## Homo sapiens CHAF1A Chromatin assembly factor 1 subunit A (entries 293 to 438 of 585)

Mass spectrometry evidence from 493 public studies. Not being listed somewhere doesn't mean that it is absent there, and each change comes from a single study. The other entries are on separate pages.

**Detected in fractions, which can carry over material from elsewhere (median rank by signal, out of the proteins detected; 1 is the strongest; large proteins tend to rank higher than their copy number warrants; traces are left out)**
RPE1 cells, chromatin [rank 700 of 4600 (1 study)]
HEK293F cells, nucleus [rank 820 of 5100 (1 study)]
KBM-7 cells, chromatin [rank 760 of 3200 (1 study)]
BEAS-2B cells, nucleus [rank 830 of 3600 (1 study)]
HEK293T cells, microsomes [rank 1000 of 5600 (1 study)]
HEK293 cells, nucleoplasm [rank 900 of 3400 (1 study)]
HEK293 cells, Sarkosyl-soluble fraction [rank 1000 of 3300 (1 study)]

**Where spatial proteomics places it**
nucleus [NCI-H1568 cells, NCI-H2009 cells, NCI-H727 cells, U2OS cells, HEK293 cells]

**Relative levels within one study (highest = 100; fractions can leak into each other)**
bone cancer cell lines 100, haematopoietic and lymphoid cancer cell lines 91, esophagus cancer cell lines 90, endometrium cancer cell lines 80, down to pleura cancer cell lines 26
CAL-51 cells 100, SUM149PT cells 66, HCC38 cells 65, MDA-MB-157 cells 65, down to HCC1419 cells 48
embryoid bodies 100, induced pluripotent stem cells 96, foreskin fibroblasts 30
induced pluripotent stem cells 100, RKO cells 71, HT-29 cells 45
embryonic stem cells 100, embryoid bodies 74, foreskin fibroblasts 48
embryonic stem cells 100, embryoid bodies 51, foreskin fibroblasts 43
UT-7 cells 100, OCI-AML5 cells 61, KG-1a cells 60, RS4;11 cells 58, down to SET-2 cells 21
induced pluripotent stem cells 100, HUVEC 11, iPSC-derived endothelial cells 3
HCT116 cells 100, HEK293T cells 95, RPE1 cells 56, U2OS cells 46
HuH-1 cells 100, PH5CH hepatocytes 90, Hep3B cells 88, Huh7 cells 85, down to SNU-182 cells 25
Jurkat cells 100, LPS141 cells 91, SK-MEL-2 cells 84, K562 cells 82, down to MCF7 cells 29
MIA PaCa-2 cells 100, SW1990 cells 78, AsPC-1 cells 68, PANC-1 cells 64, down to Panc 10.05 cells 38
HEK293 cells 100, A549 cells 86, Jurkat cells 51, K562 cells 31, down to RKO cells 10
PH5CM-LTb1 cells 100, HuH-1 cells 96, PH5CH-LTm cells 93, PH5CH cells 86, down to SNU-182 cells 24
GIN31 cells 100, GIN8 cells 92, GIN28 cells 67, astrocytes 35
fractions of neural stem cells: nucleus 100, whole 9, cytosol 5
fractions of HEK293T cells: whole 100, microsomes 39, SEC61b-positive ER membrane vesicles 18

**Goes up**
primary B cells isolated from human peripheral blood and cultured | EBV infection (2 days) vs uninfected | 2.5-fold (n=3)
primary B cells isolated from human peripheral blood and cultured | EBV infection (4 days) vs uninfected | 8-fold (n=3)
primary B cells isolated from human peripheral blood and cultured | EBV infection (7 days) vs uninfected | 6.9-fold (n=3)
primary B cells isolated from human peripheral blood and cultured | EBV infection (14 days) vs uninfected | 5.5-fold (n=3)
primary B cells isolated from human peripheral blood and cultured | EBV infection (28 days) vs uninfected | 4.1-fold (n=3)
human hTERT-RPE-1 cells synchronised with palbociclib | 6 h (S phase) vs 0 h after release from palbociclib arrest | 1.5-fold (n=2)
human hTERT-RPE-1 cells synchronised with palbociclib | 10 h (G2) vs 0 h after release from palbociclib arrest | 1.7-fold (n=2)
human hTERT-RPE-1 cells synchronised with palbociclib | 15 h (M/early G1) vs 0 h after release from palbociclib arrest | 1.7-fold (n=2)
human induced pluripotent stem cells 201B7 vs human dermal fibroblasts HDF1388 in culture | iPSC 201B7 vs parental dermal fibroblasts | 8.5-fold (n=3)
early-stage non-small cell lung cancer tumours | squamous cell carcinoma vs adenocarcinoma | 1.6-fold (n=32)
early-stage non-small cell lung cancer tumours | large cell carcinoma vs adenocarcinoma | 1.4-fold (n=22)
early-stage non-small cell lung cancer tumours | large cell neuroendocrine carcinoma vs adenocarcinoma | 2.3-fold (n=10)
human MDA-MB-231 breast cancer cells | CX-5461 (18 h) vs untreated | 1.5-fold (n=5)
laser-microdissected cells from formalin-fixed prostate tissue of a patient with signet ring cell carcinoma | signet ring carcinoma cells vs non-cancerous epithelial cells | quantified only in signet ring cells (n=3)
human induced pluripotent stem cell-derived retinal pigment epithelium monolayers | 12 h after enzymatic dissociation vs undissociated monolayer | 2-fold (n=3)
human induced pluripotent stem cell-derived retinal pigment epithelium monolayers | 48 h after enzymatic dissociation vs undissociated monolayer | 4.2-fold (n=3)

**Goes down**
human 1BR3-hTERT immortalized fibroblasts | 6 Gy irradiation (48 h) vs untreated, in PBRM1 knockout cells | 2.6-fold (n=2)
human 22Rv1 prostate cancer cells | PeS-9 (4 µM, 48 h) vs DMSO vehicle | 2.1-fold (n=3)
human 22Rv1 prostate cancer cells vs human RWPE-1 benign prostate epithelial cells | 22Rv1 prostate cancer cells vs benign RWPE-1 cells, both in MEM | 2.1-fold (n=3)
human A375 melanoma cells | vemurafenib (24 h) vs untreated | 1.7-fold (n=3)
human A375 melanoma cells | riboflavin-deficient vs 1 µM riboflavin medium, 144 h | 1.6-fold (n=5)
human A375 melanoma cells | CR-1-31-B (10 nM, 36 h) vs DMSO | 1.6-fold (n=4)
human A431 epidermoid carcinoma cells | gefitinib (48 h) vs untreated, both with control siRNA | 1.5-fold (n=3)
human A431 epidermoid carcinoma cells | gefitinib (48 h) vs untreated, both with BCL6 siRNA | 1.3-fold (n=3)
human A673 Ewing sarcoma cells with doxycycline-inducible EWSR1-FLI1 shRNA | doxycycline-induced EWSR1-FLI1 knockdown vs untreated | 1.9-fold (n=3)
differentiated polarized monolayers of human ARPE-19 cells | LPS (24 h) vs untreated | 1.6-fold (n=3)
human Calu-3 cells | SARS-CoV-2 infection (24 h) vs mock | 1.4-fold (n=3)
human CD4+ T cells infected in vitro with wild-type HIV-1 | tazemetostat vs DMSO, wild-type HIV-1 infection | 4-fold (n=6)
10-week cortical organoids differentiated from human induced pluripotent stem cells vs human induced pluripotent stem cells (UCLiOO017-A-1 line) | cortical organoids (IDMA medium) vs undifferentiated iPSCs | quantified only in iPSC (n=3)
cultured human cells | covalent PIN1 inhibitor CL41 vs DMSO | 1.3-fold (n=2)
human neural stem cells differentiated in culture for 14 days vs human neural stem cells in culture | 14 days of differentiation (PBS) vs undifferentiated | 2.1-fold (n=3)
embryoid bodies differentiated from human H9 embryonic stem cells vs human H9 embryonic stem cells | embryoid body differentiation vs undifferentiated stem cells | 1.3-fold (n=3)
embryoid bodies differentiated from human HS980 embryonic stem cells vs human HS980 embryonic stem cells | embryoid body differentiation vs undifferentiated stem cells | 1.9-fold (n=3)
FACS-sorted erythroid cells from in vitro differentiation of human CD34+ hematopoietic stem and progenitor cells | orthochromatic stage vs polychromatophilic stage | 2.5-fold (n=4)
human EW-3 Ewing sarcoma cells with doxycycline-inducible EWSR1-ERG shRNA | doxycycline-induced EWSR1-ERG knockdown vs untreated | 1.9-fold (n=3)
human EW-7 Ewing sarcoma cells with doxycycline-inducible EWSR1-FLI1 shRNA | doxycycline-induced EWSR1-FLI1 knockdown vs untreated | 2-fold (n=3)
patient-derived GNS166 glioma stem cells cultured as adherent neural stem cell cultures | 5 µM FRB44 vs untreated | 1.6-fold (n=4)
patient-derived GNS166 glioma stem cells cultured as adherent neural stem cell cultures | 5 µM FRB56 vs untreated | 1.9-fold (n=4)
human HCCLM3 hepatocellular carcinoma cells | TGFB1 (10 ng/mL, 48 h) vs untreated | 2-fold (n=3)
human HCT116 cells with auxin-inducible degron-tagged UPF1 | auxin-induced UPF1 depletion (24 h) vs DMSO | 1.9-fold (n=4)
human HEK293 cells | CC-885 (1 µM, 24 h) vs DMSO | 1.3-fold (n=3)
human HEK293 cells | SDHA knockout vs control | 1.6-fold (n=3)
human HEK293 wild-type cells | hypoxia (1% O2, 1 week) vs normoxia (21% O2) | 1.7-fold (n=3)
human HFFF-TERT telomerase-immortalised foreskin fibroblasts | MVA infection with cytosine arabinoside (18 h) vs mock-infected | 1.4-fold (n=2)
human Hs578T breast cancer cells | CD44 siRNA knockdown vs control | 1.8-fold (n=3)
human HT-1080 fibrosarcoma cells | miR-940 overexpression vs control pre-miR transfection | quantified only in control miR (n=4)
human HT-1080 cells | PSTK knockout vs wild type, both treated with BSO | 1.7-fold (n=5)
human HT-1080 cells | BSO vs untreated, in PSTK knockout cells | 1.7-fold (n=5)
human HT29 colorectal cancer cells | PHD2 and GSTP1 double knockout vs control | 2.8-fold (n=3)
human Huh7.5 hepatoma cells transduced with lentivirus | Zika virus infection vs mock, in empty-vector control cells | quantified only in control mock (n=4)
human Huh7.5 hepatoma cells transduced with lentivirus | dengue virus 2 infection vs mock, in empty-vector control cells | quantified only in control mock (n=5)
NP-40-insoluble fraction of human IMR90 lung fibroblasts | replicative senescent vs proliferative | 2.6-fold (n=4)
NP-40-insoluble fraction of human IMR90 lung fibroblasts | replicative senescent vs proliferative, both ATP-supplemented | 2.7-fold (n=4)
NP-40-soluble fraction of human IMR90 lung fibroblasts | replicative senescent vs proliferative | 1.7-fold (n=4)
total lysate of human IMR90 lung fibroblasts | replicative senescent vs proliferative | 2.5-fold (n=4)
proliferative early-passage human IMR90 lung fibroblasts | DMAG-17 (3 days) vs untreated | 1.9-fold (n=3)
proliferative early-passage human IMR90 lung fibroblasts | serum starvation (0.01% FBS, 1 day) vs complete medium | 7.5-fold (n=3)
proliferative early-passage human IMR90 lung fibroblasts | hydrogen peroxide (2 h, lysed 24 h later) vs untreated | 2.1-fold (n=3)
human IMR90 lung fibroblasts | replicative senescence vs proliferative cells | 2.1-fold (n=4)
human IMR90 lung fibroblasts | replicative senescence vs proliferative, both treated with 8 uM Bortezomib for 4 h | 1.5-fold (n=4)
induced hepatocytes differentiated from human iPSCs in culture vs human induced pluripotent stem cells | induced hepatocytes vs iPSCs, both control | quantified only in iPSC control (n=5)
human hiPSC-derived Ngn2-induced neurons vs human hiPSCs | Ngn2-induced neurons (18 days) vs hiPSCs | 6.2-fold (n=2)
H9 human embryonic stem cells differentiating into induced neurons by NGN2 induction | day 1 vs day 0 of neuronal differentiation | 1.4-fold (n=2)
H9 human embryonic stem cells differentiating into induced neurons by NGN2 induction | day 2 vs day 0 of neuronal differentiation | 2-fold (n=2)
H9 human embryonic stem cells differentiating into induced neurons by NGN2 induction | day 4 vs day 0 of neuronal differentiation | 3.1-fold (n=2)
H9 human embryonic stem cells differentiating into induced neurons by NGN2 induction | day 6 vs day 0 of neuronal differentiation | 3.4-fold (n=2); this study has 3 more such comparisons
human iPSC-derived cells carrying doxycycline-inducible NGN2, cultured feeder-free | day 7 of neuronal induction vs undifferentiated iPSCs | quantified only in iPSC (n=3)
human iPSC-derived cells carrying doxycycline-inducible NGN2, cultured feeder-free | day 14 of neuronal induction vs undifferentiated iPSCs | 9-fold (n=3)
human iPSC-derived cardiomyocytes | day 60 vs day 5 of maturation, wild type | quantified only in WT day 5 (n=3)
human iPSC-derived cardiomyocytes | day 60 vs day 5 of maturation, cTnC D65A mutant | 17-fold (n=3)
human iPSC-derived endothelial cells vs human induced pluripotent stem cells | iPSC-derived endothelial cells (day 21) vs undifferentiated iPSCs | 26-fold (n=3)
human induced pluripotent stem cells differentiated into keratinocytes in culture | day 17 of differentiation vs day 0 | 4.5-fold (n=5)
human KOLF2.1J iPSCs differentiated into neurons in culture | day 7 of neuronal differentiation vs undifferentiated iPSCs | 12-fold (n=5)
human KOLF2.1J iPSCs differentiated into neurons in culture | day 10 of neuronal differentiation vs undifferentiated iPSCs | 22-fold (n=5)
human KOLF2.1J iPSCs differentiated into neurons in culture | day 14 of neuronal differentiation vs undifferentiated iPSCs | 33-fold (n=5)
human KOLF2.1J iPSCs differentiated into neurons in culture | day 21 of neuronal differentiation vs undifferentiated iPSCs | 21-fold (n=5)
human KOLF2.1J iPSCs differentiated into neurons in culture | day 28 of neuronal differentiation vs undifferentiated iPSCs | 19-fold (n=5)
human NGN3-inducible iPSC-derived neurons (NGN3m line) differentiated in culture | day 5 vs day 0 of doxycycline-induced NGN3 differentiation | 5.6-fold (n=3)
human NGN3-inducible iPSC-derived neurons (NGN3m line) differentiated in culture | day 5 vs day 3 of doxycycline-induced NGN3 differentiation | 4.2-fold (n=3)
human Ff-I01 iPSCs differentiated into hepatocyte-like cells in 2D culture | day 4 of differentiation vs day 0 iPSCs | 2.3-fold (n=2)
human Ff-I01 iPSCs differentiated into hepatocyte-like cells in 2D culture | day 7 of differentiation vs day 0 iPSCs | 1.9-fold (n=3)
human Ff-I01 iPSCs differentiated into hepatocyte-like cells in 2D culture | day 9 of differentiation vs day 0 iPSCs | 1.8-fold (n=3)
human Ff-I01 iPSCs differentiated into hepatocyte-like cells in 2D culture | day 11 of differentiation vs day 0 iPSCs | 2.9-fold (n=3); this study has 3 more such comparisons
human JeKo-1 mantle cell lymphoma cells with CRISPR activation | CTL019 CAR-T cells (3 days) vs no CAR-T cells, non-targeting control | 1.8-fold (n=3)
human K562 cells with SNORD127 gene inactivated | PMA vs untreated, in SNORD127-inactivated cells | 1.6-fold (n=3)
human K562 cells with SNORD98 gene inactivated | PMA vs untreated, in SNORD98-inactivated cells | 1.8-fold (n=4)
human K562 cells with SNORD91A gene inactivated | PMA vs untreated, in SNORD91A-inactivated cells | 2.2-fold (n=4)
NP-40-soluble proteins of human K562 cells | heat shock (0 h recovery) vs mock shock | 1.7-fold (n=3)
NP-40-soluble proteins of human K562 cells | heat shock (1 h recovery) vs mock shock | 1.4-fold (n=3)
lysosomes isolated by Lyso-IP from human K562 CRISPRi cells (total lysosomal extract) | MYLIP knockdown vs non-targeting control | 1.5-fold (n=3)
lysosomes isolated by Lyso-IP from human K562 CRISPRi cells (total lysosomal extract) | ATP6V1E1 knockdown vs non-targeting control | 2.6-fold (n=3)
immortalized human KM155C25 skeletal muscle satellite cells | differentiation day 1 (24 h) vs proliferating myoblasts (day -1) | 1.7-fold (n=3)
immortalized human KM155C25 skeletal muscle satellite cells | differentiation day 2 (48 h) vs proliferating myoblasts (day -1) | 2.4-fold (n=3)
immortalized human KM155C25 skeletal muscle satellite cells | differentiation day 3 (72 h) vs proliferating myoblasts (day -1) | 2.6-fold (n=3)
immortalized human KM155C25 skeletal muscle satellite cells | differentiation day 4 (96 h) vs proliferating myoblasts (day -1) | 2.7-fold (n=3)
human LNCaP cells grown in charcoal-stripped serum medium | 10 nM R1881 vs ethanol vehicle | 4.6-fold (n=3)
human LNCaP cells | compound T (48 h) vs DMSO | 2.2-fold (n=3)
human LUHMES cells differentiated towards neurons in culture | day 15 of differentiation vs day 0, wild type | quantified only in WT day 0 (n=3)
human MCF7 breast cancer cells | STARD7 shRNA knockdown vs control shRNA | 2.4-fold (n=3)
human MDA-MB-231 breast cancer cells | palbociclib (7 days) vs DMSO, in serum-containing medium | 2.8-fold (n=2)
human MDA-MB-231 breast cancer cells | palbociclib (7 days) vs DMSO, serum-free medium for the last 24 h | 2.7-fold (n=3)
Mel-167 circulating melanoma tumor cell line with doxycycline-inducible CTTN shRNA | doxycycline-induced CTTN knockdown vs uninduced | 2.6-fold (n=3)
human mesenchymal stem cells during induced adipogenic differentiation | day 2 vs day 0 of adipogenic induction, no inhibitor | 2.1-fold (n=3)
human MHH-ES-1 Ewing sarcoma cells with doxycycline-inducible EWSR1-FLI1 shRNA | doxycycline-induced EWSR1-FLI1 knockdown vs untreated | 1.6-fold (n=3)
human MM.1S multiple myeloma cells | palbociclib (24 h) vs DMSO | 1.8-fold (n=2)
human MM.1S multiple myeloma cells | YKL-06-102 (24 h) vs DMSO | 1.6-fold (n=2)
human MOLM-14 acute myeloid leukemia cells | 100 nM crenolanib vs DMSO control | 1.4-fold (n=3)
human MOLM-14 acute myeloid leukemia cells | crenolanib plus HPI-1 combination vs DMSO control | 1.8-fold (n=3)
human NB1 neuroblastoma cells | ALKAL2 with lorlatinib vs ALKAL2 alone, 24 h | 1.6-fold (n=2)
human NCI-H1944 lung adenocarcinoma cells | IFN-γ (48 h) vs no IFN-γ, both with negative control siRNA | 1.5-fold (n=3)
human NCI-H1944 lung adenocarcinoma cells | IFN-γ (48 h) vs no IFN-γ, both with PTP4A1 siRNA | 1.8-fold (n=3)
human NCI-H2030 lung cancer cells | CDS2 knockout vs control sgRNA | 1.7-fold (n=4)
human NCI-H660 cells | compound T (48 h) vs DMSO | 1.5-fold (n=3)
human OMM2.5 uveal melanoma cells expressing Cas9 with a doxycycline-inducible CDS2 sgRNA | doxycycline-induced CDS2 knockout vs DMSO vehicle | 3-fold (n=3)
human PANC-1 pancreatic cancer cells | RMC-7977 (24 h) vs DMSO | 1.7-fold (n=3)
human PANC-1 pancreatic cancer cells | RMC-7977 (168 h) vs DMSO | 2.3-fold (n=3)
human pancreatic ductal adenocarcinoma cells | sotorasib (3 days) vs DMSO | 1.7-fold (n=3)
human pancreatic ductal adenocarcinoma cells | sotorasib (5 days) vs DMSO | 1.7-fold (n=3)
pancreatic cells differentiated in vitro from human embryonic stem cell line HUES8 | day 59 duct-like organoids vs day 13 pancreatic progenitors | 2.1-fold (n=3)
human PaTu-8902 pancreatic cancer cells | 5 uM brequinar (7 days) vs DMSO | 3.3-fold (n=3)
human PC3 prostate cancer cells vs human RWPE-1 benign prostate epithelial cells | PC3 prostate cancer cells vs benign RWPE-1 cells, both in MEM | 2.8-fold (n=3)